== Mfap1a, Microfibrillar-associated protein 1A in Mus musculus ==

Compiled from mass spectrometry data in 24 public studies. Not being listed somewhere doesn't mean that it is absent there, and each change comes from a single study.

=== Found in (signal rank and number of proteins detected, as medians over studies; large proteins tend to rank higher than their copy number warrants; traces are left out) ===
- Th2 cells [#1400 of 7100 (1 study)]
- fibroblasts [#2300 of 7900 (1 study)]
- C2C12 cells [#2300 of 7200 (1 study)]
- heart left ventricle [#2100 of 5100 (1 study)]
- GT1-7 cells [#2100 of 4200 (1 study)]
- ovary [#2700 of 6900 (2 studies, 2500 to 2900)]
- cortical GFP-negative cells [#2300 of 4700 (1 study)]
- podocytes [#3000 of 7400 (1 study)]
- cerebellum [#2600 of 5200 (2 studies, 2000 to 3100)]
- fetal liver HSPCs [#2300 of 3800 (1 study)]
- T-cell blasts [#2500 of 4100 (1 study)]
- colon [#3700 of 8800 (1 study)]
- lung [#3200 of 6600 (3 studies, 2200 to 5700)]
- glomeruli [#4200 of 9700 (1 study)]
- brain [#4600 of 9900 (1 study)]
- striatum [#4200 of 7800 (1 study)]
- testis [#4600 of 8400 (1 study)]
- thalamus [#5000 of 8800 (1 study)]
- gonadal white adipocytes [#4800 of 7600 (1 study)]
- kidney [#5400 of 9200 (2 studies, 5300 to 5500)]

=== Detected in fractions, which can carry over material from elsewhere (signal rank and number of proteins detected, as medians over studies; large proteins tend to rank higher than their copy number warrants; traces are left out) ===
- C2C12 cells, nucleus [#1200 of 5800 (1 study)]

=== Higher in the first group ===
- kidney of adult male C57BL/6 mice; sepsis-associated acute kidney injury vs sepsis without kidney injury, both 24 h after LPS: 1.5× (n=6)